Title: Signal recognition particle receptor subunit beta (SRPRB), Felis catus

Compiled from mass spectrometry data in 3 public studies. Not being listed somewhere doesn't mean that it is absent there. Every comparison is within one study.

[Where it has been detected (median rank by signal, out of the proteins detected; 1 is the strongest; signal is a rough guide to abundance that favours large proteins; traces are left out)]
* renal medulla — no. 1200 of 2400 (1 study)
* renal cortex — no. 1400 of 2600 (1 study)
* oocytes — no. 1600 of 3200 (1 study)
* skeletal muscle — no. 1300 of 2100 (1 study)